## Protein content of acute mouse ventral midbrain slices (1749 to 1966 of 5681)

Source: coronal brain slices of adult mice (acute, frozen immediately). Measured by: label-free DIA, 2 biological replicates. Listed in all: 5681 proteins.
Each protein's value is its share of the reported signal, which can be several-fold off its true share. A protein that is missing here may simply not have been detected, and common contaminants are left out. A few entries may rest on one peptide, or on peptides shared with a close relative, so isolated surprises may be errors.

Nt5dc3 (5'-nucleotidase domain-containing protein 3) [Q3UHB1] [76 ppm]
Psip1 (PC4 and SFRS1-interacting protein) [Q99JF8] [76 ppm]
Lgi2 (Leucine-rich repeat LGI family member 2) [Q8K4Z0] [76 ppm]
Tsc22d1 (TSC22 domain family protein 1) [P62500] [76 ppm]
Col1a1 (Collagen alpha-1(I) chain) [P11087] [76 ppm]
Ppif (Peptidyl-prolyl cis-trans isomerase F, mitochondrial) [Q99KR7] [76 ppm]
Cspg5 (Chondroitin sulfate proteoglycan 5) [Q71M36] [76 ppm]
Hnrnpa0 (Heterogeneous nuclear ribonucleoprotein A0) [Q9CX86] [75 ppm]
Mmut (Methylmalonyl-CoA mutase, mitochondrial) [P16332] [75 ppm]
Mfn2 (Mitofusin-2) [Q80U63] [75 ppm]
Gde1 (Glycerophosphodiester phosphodiesterase 1) [Q9JL56] [75 ppm]
Rab3gap2 (Rab3 GTPase-activating protein non-catalytic subunit) [Q8BMG7] [75 ppm]
Pmch (Pro-MCH) [P56942] [75 ppm]
Trim3 (Tripartite motif-containing protein 3) [Q9R1R2] [75 ppm]
Ablim2 (Actin-binding LIM protein 2) [Q6KC51] [75 ppm]
Pfdn6 (Prefoldin subunit 6) [Q03958] [75 ppm]
Mccc2 (Methylcrotonoyl-CoA carboxylase beta chain, mitochondrial) [Q3ULD5] [75 ppm]
Oga (Protein O-GlcNAcase) [Q9EQQ9] [75 ppm]
Ppm1e (Protein phosphatase 1E) [Q80TL0] [75 ppm]
Me2 (NAD-dependent malic enzyme, mitochondrial) [Q99KE1] [75 ppm]
Aldh1b1 (Aldehyde dehydrogenase X, mitochondrial) [Q9CZS1] [75 ppm]
Ank1 (Ankyrin-1) [Q02357] [75 ppm]
Ubr4 (E3 ubiquitin-protein ligase UBR4) [A2AN08] [75 ppm]
Rpl18a (Large ribosomal subunit protein eL20) [P62717] [75 ppm]
S1pr1 (Sphingosine 1-phosphate receptor 1) [O08530] [75 ppm]
Gripap1 (GRIP1-associated protein 1) [Q8VD04] [74 ppm]
Pdk1 ([Pyruvate dehydrogenase (acetyl-transferring)] kinase isozyme 1, mitochondrial) [Q8BFP9] [74 ppm]
Sez6l2 (Seizure 6-like protein 2) [Q4V9Z5] [74 ppm]
Fermt2 (Fermitin family homolog 2) [Q8CIB5] [74 ppm]
Adprh (ADP-ribosylhydrolase ARH1) [P54923] [74 ppm]
Hsdl2 (Hydroxysteroid dehydrogenase-like protein 2) [Q2TPA8] [74 ppm]
Arhgef7 (Rho guanine nucleotide exchange factor 7) [Q9ES28] [74 ppm]
Idi1 (Isopentenyl-diphosphate Delta-isomerase 1) [P58044] [74 ppm]
Fech (Ferrochelatase, mitochondrial) [P22315] [74 ppm]
Ttc1 (Tetratricopeptide repeat protein 1) [Q91Z38] [74 ppm]
Ppt1 (Palmitoyl-protein thioesterase 1) [O88531] [74 ppm]
Sec23a (Protein transport protein Sec23A) [Q01405] [74 ppm]
Prpf19 (Pre-mRNA-processing factor 19) [Q99KP6] [74 ppm]
Gng10 (Guanine nucleotide-binding protein G(I)/G(S)/G(O) subunit gamma-10) [Q9CXP8] [74 ppm]
Ube2d1 (Ubiquitin-conjugating enzyme E2 D1) [P61080] [74 ppm]
Me3 (NADP-dependent malic enzyme, mitochondrial) [Q8BMF3] [73 ppm]
Src (Proto-oncogene tyrosine-protein kinase Src) [P05480] [73 ppm]
C1qc (Complement C1q subcomponent subunit C) [Q02105] [73 ppm]
Vps45 (Vacuolar protein sorting-associated protein 45) [P97390] [73 ppm]
Pycr3 (Pyrroline-5-carboxylate reductase 3) [Q9DCC4] [73 ppm]
Gucy1a1 (Guanylate cyclase soluble subunit alpha-1) [Q9ERL9] [73 ppm]
Xpnpep1 (Xaa-Pro aminopeptidase 1) [Q6P1B1] [73 ppm]
Wdr77 (Methylosome protein WDR77) [Q99J09] [73 ppm]
Tmem35a (Novel acetylcholine receptor chaperone) [Q9D328] [73 ppm]
Rdh14 (Retinol dehydrogenase 14) [Q9ERI6] [73 ppm]
Rps27 (Small ribosomal subunit protein eS27) [Q6ZWU9] [73 ppm]
Gria2 (Glutamate receptor 2) [P23819] [73 ppm]
Erc2 (ERC protein 2) [Q6PH08] [73 ppm]
Rab35 (Ras-related protein Rab-35) [Q6PHN9] [73 ppm]
Pdk3 ([Pyruvate dehydrogenase (acetyl-transferring)] kinase isozyme 3, mitochondrial) [Q922H2] [73 ppm]
Itsn1 (Intersectin-1) [Q9Z0R4] [73 ppm]
Itgb1 (Integrin beta-1) [P09055] [73 ppm]
Lsm3 (U6 snRNA-associated Sm-like protein LSm3) [P62311] [73 ppm]
Stam (Signal transducing adapter molecule 1) [P70297] [73 ppm]
Tgm2 (Protein-glutamine gamma-glutamyltransferase 2) [P21981] [72 ppm]
Ndufaf4 (NADH dehydrogenase [ubiquinone] 1 alpha subcomplex assembly factor 4) [Q9D1H6] [72 ppm]
Strn (Striatin) [O55106] [72 ppm]
Map1s (Microtubule-associated protein 1S) [Q8C052] [72 ppm]
Pithd1 (PITH domain-containing protein 1) [Q8BWR2] [72 ppm]
Stk24 (Serine/threonine-protein kinase 24) [Q99KH8] [72 ppm]
Snx6 (Sorting nexin-6) [Q6P8X1] [72 ppm]
Snrnp70 (U1 small nuclear ribonucleoprotein 70 kDa) [Q62376] [72 ppm]
Ttc7b (Tetratricopeptide repeat protein 7B) [E9Q6P5] [72 ppm]
Ist1 (IST1 homolog) [Q9CX00] [72 ppm]
Hnrnpul2 (Heterogeneous nuclear ribonucleoprotein U-like protein 2) [Q00PI9] [72 ppm]
Cdip1 (Cell death-inducing p53-target protein 1) [Q9DB75] [72 ppm]
Camkk1 (Calcium/calmodulin-dependent protein kinase kinase 1) [Q8VBY2] [72 ppm]
Fam131b (Protein FAM131B) [Q3TY60] [72 ppm]
Kcnd3 (A-type voltage-gated potassium channel KCND3) [Q9Z0V1] [72 ppm]
Camk1d (Calcium/calmodulin-dependent protein kinase type 1D) [Q8BW96] [72 ppm]
Trappc5 (Trafficking protein particle complex subunit 5) [Q9CQA1] [71 ppm]
Ndel1 (Nuclear distribution protein nudE-like 1) [Q9ERR1] [71 ppm]
Nucb1 (Nucleobindin-1) [Q02819] [71 ppm]
Camk4 (Calcium/calmodulin-dependent protein kinase type IV) [P08414] [71 ppm]
Osbp (Oxysterol-binding protein 1) [Q3B7Z2] [71 ppm]
Rab27b (Ras-related protein Rab-27B) [Q99P58] [71 ppm]
Ppp1r12a (Protein phosphatase 1 regulatory subunit 12A) [Q9DBR7] [71 ppm]
Cmpk2 (UMP-CMP kinase 2, mitochondrial) [Q3U5Q7] [71 ppm]
Mlc1 (Membrane protein MLC1) [Q8VHK5] [71 ppm]
Unc79 (Protein unc-79 homolog) [Q0KK59] [71 ppm]
Nova1 (RNA-binding protein Nova-1) [Q9JKN6] [71 ppm]
Vps4a (Vacuolar protein sorting-associated protein 4A) [Q8VEJ9] [71 ppm]
Ssr1 (Translocon-associated protein subunit alpha) [Q9CY50] [71 ppm]
Slc4a3 (Anion exchange protein 3) [P16283] [71 ppm]
Ech1 (Delta(3,5)-Delta(2,4)-dienoyl-CoA isomerase, mitochondrial) [O35459] [71 ppm]
Mecr (Enoyl-[acyl-carrier-protein] reductase, mitochondrial) [Q9DCS3] [71 ppm]
Tsfm (Elongation factor Ts, mitochondrial) [Q9CZR8] [71 ppm]
Ankrd13c (Ankyrin repeat domain-containing protein 13C) [Q3UX43] [70 ppm]
Appl1 (DCC-interacting protein 13-alpha) [Q8K3H0] [70 ppm]
Hsd17b11 (Estradiol 17-beta-dehydrogenase 11) [Q9EQ06] [70 ppm]
Txlna (Alpha-taxilin) [Q6PAM1] [70 ppm]
Arl8b (ADP-ribosylation factor-like protein 8B) [Q9CQW2] [70 ppm]
Eif4e (Eukaryotic translation initiation factor 4E) [P63073] [70 ppm]
Rnf14 (E3 ubiquitin-protein ligase RNF14) [Q9JI90] [70 ppm]
Clvs1 (Clavesin-1) [Q9D4C9] [70 ppm]
Timm29 (Mitochondrial import inner membrane translocase subunit Tim29) [Q8BGX2] [70 ppm]
Bag6 (Large proline-rich protein BAG6) [Q9Z1R2] [70 ppm]
Prkce (Protein kinase C epsilon type) [P16054] [70 ppm]
Cpm (Carboxypeptidase M) [Q80V42] [70 ppm]
Folh1 (Glutamate carboxypeptidase 2) [O35409] [70 ppm]
Timm22 (Mitochondrial import inner membrane translocase subunit Tim22) [Q9CQ85] [70 ppm]
Bcam (Basal cell adhesion molecule) [Q9R069] [70 ppm]
Faf2 (FAS-associated factor 2) [Q3TDN2] [70 ppm]
Jpt1 (Jupiter microtubule associated homolog 1) [P97825] [70 ppm]
Aldh3b1 (Aldehyde dehydrogenase family 3 member B1) [Q80VQ0] [69 ppm]
Copa (Coatomer subunit alpha) [Q8CIE6] [69 ppm]
Ilf2 (Interleukin enhancer-binding factor 2) [Q9CXY6] [69 ppm]
Snu13 (NHP2-like protein 1) [Q9D0T1] [69 ppm]
Pnkd (Probable thioesterase PNKD) [Q69ZP3] [69 ppm]
Gprin1 (G protein-regulated inducer of neurite outgrowth 1) [Q3UNH4] [69 ppm]
Pycr2 (Pyrroline-5-carboxylate reductase 2) [Q922Q4] [69 ppm]
Dgkb (Diacylglycerol kinase beta) [Q6NS52] [69 ppm]
Hsd17b12 (Very-long-chain 3-oxoacyl-CoA reductase) [O70503] [69 ppm]
Gabbr1 (Gamma-aminobutyric acid type B receptor subunit 1) [Q9WV18] [69 ppm]
Hmga1 (High mobility group protein HMG-I/HMG-Y) [P17095] [69 ppm]
Cpne1 (Copine-1) [Q8C166] [69 ppm]
Atpaf1 (ATP synthase mitochondrial F1 complex assembly factor 1) [Q811I0] [69 ppm]
Hycc2 (Hyccin 2) [Q8C729] [69 ppm]
Mpz (Myelin protein P0) [P27573] [68 ppm]
Alad (Delta-aminolevulinic acid dehydratase) [P10518] [68 ppm]
Rpl21 (Large ribosomal subunit protein eL21) [O09167] [68 ppm]
Dbt (Lipoamide acyltransferase component of branched-chain alpha-keto acid dehydrogenase complex, mitochondrial) [P53395] [68 ppm]
Rab3b (Ras-related protein Rab-3B) [Q9CZT8] [68 ppm]
Apba1 (Amyloid-beta A4 precursor protein-binding family A member 1) [B2RUJ5] [68 ppm]
Pdpk1 (3-phosphoinositide-dependent protein kinase 1) [Q9Z2A0] [68 ppm]
Sec61b (Protein transport protein Sec61 subunit beta) [Q9CQS8] [68 ppm]
Ptgr2 (Prostaglandin reductase 2) [Q5BK81] [68 ppm]
Copz1 (Coatomer subunit zeta-1) [P61924] [68 ppm]
Taco1 (Translational activator of cytochrome c oxidase 1) [Q8K0Z7] [68 ppm]
Gmppb (Mannose-1-phosphate guanylyltransferase catalytic subunit beta) [Q8BTZ7] [68 ppm]
Mapk10 (Mitogen-activated protein kinase 10) [Q61831] [68 ppm]
Mthfd1l (Monofunctional C1-tetrahydrofolate synthase, mitochondrial) [Q3V3R1] [68 ppm]
Stxbp6 (Syntaxin-binding protein 6) [Q8R3T5] [68 ppm]
Ddx5 (Probable ATP-dependent RNA helicase DDX5) [Q61656] [68 ppm]
Sdr39u1 (Epimerase family protein SDR39U1) [Q5M8N4] [68 ppm]
Atg3 (Ubiquitin-like-conjugating enzyme ATG3) [Q9CPX6] [68 ppm]
Scrn3 (Secernin-3) [Q3TMH2] [68 ppm]
Timm8b (Mitochondrial import inner membrane translocase subunit Tim8 B) [P62077] [68 ppm]
Cyp51a1 (Lanosterol 14-alpha demethylase) [Q8K0C4] [68 ppm]
Dsp (Desmoplakin) [E9Q557] [68 ppm]
Btbd17 (BTB/POZ domain-containing protein 17) [Q9DB72] [68 ppm]
Pdcd10 (Programmed cell death protein 10) [Q8VE70] [68 ppm]
Myo6 (Unconventional myosin-VI) [Q64331] [68 ppm]
Dynlt3 (Dynein light chain Tctex-type 3) [P56387] [68 ppm]
Farsb (Phenylalanine--tRNA ligase beta subunit) [Q9WUA2] [68 ppm]
Tecr (Very-long-chain enoyl-CoA reductase) [Q9CY27] [67 ppm]
Itpr1 (Inositol 1,4,5-trisphosphate-gated calcium channel ITPR1) [P11881] [67 ppm]
Rars1 (Arginine--tRNA ligase, cytoplasmic) [Q9D0I9] [67 ppm]
Ogfr (Opioid growth factor receptor) [Q99PG2] [67 ppm]
Gprc5b (G-protein coupled receptor family C group 5 member B) [Q923Z0] [67 ppm]
Nrip2 (Nuclear receptor-interacting protein 2) [Q9JHR9] [67 ppm]
Dnajb1 (DnaJ homolog subfamily B member 1) [Q9QYJ3] [67 ppm]
Wdr47 (WD repeat-containing protein 47) [Q8CGF6] [67 ppm]
Itch (E3 ubiquitin-protein ligase Itchy) [Q8C863] [67 ppm]
Inpp5f (Phosphatidylinositide phosphatase SAC2) [Q8CDA1] [67 ppm]
Isoc1 (Isochorismatase domain-containing protein 1) [Q91V64] [67 ppm]
Cept1 (Choline/ethanolaminephosphotransferase 1) [Q8BGS7] [67 ppm]
Zyx (Zyxin) [Q62523] [67 ppm]
Pepd (Xaa-Pro dipeptidase) [Q11136] [67 ppm]
Coro2b (Coronin-2B) [Q8BH44] [66 ppm]
Clptm1 (Putative lipid scramblase CLPTM1) [Q8VBZ3] [66 ppm]
Tmx1 (Thioredoxin-related transmembrane protein 1) [Q8VBT0] [66 ppm]
Kcnma1 (Calcium-activated potassium channel subunit alpha-1) [Q08460] [66 ppm]
Picalm (Phosphatidylinositol-binding clathrin assembly protein) [Q7M6Y3] [66 ppm]
Cyb5a (Cytochrome b5) [P56395] [66 ppm]
Ckm (Creatine kinase M-type) [P07310] [66 ppm]
Eif3f (Eukaryotic translation initiation factor 3 subunit F) [Q9DCH4] [66 ppm]
Ap3s1 (AP-3 complex subunit sigma-1) [Q9DCR2] [66 ppm]
Gatd1 (Glutamine amidotransferase-like class 1 domain-containing protein 1) [Q8BFQ8] [66 ppm]
Cisd2 (CDGSH iron-sulfur domain-containing protein 2) [Q9CQB5] [66 ppm]
RtcA (RNA 3'-terminal phosphate cyclase) [Q9D7H3] [66 ppm]
Snx5 (Sorting nexin-5) [Q9D8U8] [66 ppm]
Eci2 (Enoyl-CoA delta isomerase 2) [Q9WUR2] [66 ppm]
Uba3 (NEDD8-activating enzyme E1 catalytic subunit) [Q8C878] [66 ppm]
Eml1 (Echinoderm microtubule-associated protein-like 1) [Q05BC3] [66 ppm]
Nae1 (NEDD8-activating enzyme E1 regulatory subunit) [Q8VBW6] [66 ppm]
Gstk1 (Glutathione S-transferase kappa 1) [Q9DCM2] [66 ppm]
Gpc1 (Glypican-1) [Q9QZF2] [66 ppm]
Ddx6 (Probable ATP-dependent RNA helicase DDX6) [P54823] [66 ppm]
Prmt5 (Protein arginine N-methyltransferase 5) [Q8CIG8] [65 ppm]
Thnsl1 (Threonine synthase-like 1) [Q8BH55] [65 ppm]
Crk (Adapter molecule crk) [Q64010] [65 ppm]
Chp1 (Calcineurin B homologous protein 1) [P61022] [65 ppm]
Acy1 (Aminoacylase-1) [Q99JW2] [65 ppm]
Mtfr1l (Mitochondrial fission regulator 1-like) [Q9CWE0] [65 ppm]
Asap1 (Arf-GAP with SH3 domain, ANK repeat and PH domain-containing protein 1) [Q9QWY8] [65 ppm]
Irgq (Immunity-related GTPase family Q protein) [Q8VIM9] [65 ppm]
Aimp1 (Aminoacyl tRNA synthase complex-interacting multifunctional protein 1) [P31230] [65 ppm]
Ctps1 (CTP synthase 1) [P70698] [65 ppm]
Chmp6 (Charged multivesicular body protein 6) [P0C0A3] [65 ppm]
Arf4 (ADP-ribosylation factor 4) [P61750] [65 ppm]
Czib (CXXC motif containing zinc binding protein) [Q8BHG2] [65 ppm]
Acsl3 (Fatty acid CoA ligase Acsl3) [Q9CZW4] [65 ppm]
Gria1 (Glutamate receptor 1) [P23818] [65 ppm]
Cul5 (Cullin-5) [Q9D5V5] [65 ppm]
Uba5 (Ubiquitin-like modifier-activating enzyme 5) [Q8VE47] [64 ppm]
Htra2 (Serine protease HTRA2, mitochondrial) [Q9JIY5] [64 ppm]
Actr10 (Actin-related protein 10) [Q9QZB7] [64 ppm]
Rprd1a (Regulation of nuclear pre-mRNA domain-containing protein 1A) [Q8VDS4] [64 ppm]
Bcap31 (B-cell receptor-associated protein 31) [Q61335] [64 ppm]
Tesc (Calcineurin B homologous protein 3) [Q9JKL5] [64 ppm]
Nampt (Nicotinamide phosphoribosyltransferase) [Q99KQ4] [64 ppm]
Prep (Prolyl endopeptidase) [Q9QUR6] [64 ppm]
Elavl2 (ELAV-like protein 2) [Q60899] [64 ppm]
Hnmt (Histamine N-methyltransferase) [Q91VF2] [64 ppm]
Xpo1 (Exportin-1) [Q6P5F9] [64 ppm]
Blvrb (Flavin reductase (NADPH)) [Q923D2] [64 ppm]
Mapk9 (Mitogen-activated protein kinase 9) [Q9WTU6] [64 ppm]
Dmac2l (ATP synthase subunit s, mitochondrial) [Q9CRA7] [63 ppm]
Bola1 (BolA-like protein 1) [Q9D8S9] [63 ppm]
Eif2b5 (Translation initiation factor eIF2B subunit epsilon) [Q8CHW4] [63 ppm]
Prmt1 (Protein arginine N-methyltransferase 1) [Q9JIF0] [63 ppm]
Abracl (Costars family protein ABRACL) [Q4KML4] [63 ppm]